Neurospora crassa NCU04303 (asparagine synthase (glutamine-hydrolyzing))

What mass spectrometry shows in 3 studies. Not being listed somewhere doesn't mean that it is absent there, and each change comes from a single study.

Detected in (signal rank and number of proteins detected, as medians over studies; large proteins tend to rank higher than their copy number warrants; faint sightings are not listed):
• cultured cells [#160 of 3200 (2 studies, 140 to 180)]
• mycelium [#210 of 3600 (1 study)]
• conidia [#800 of 3600 (1 study)]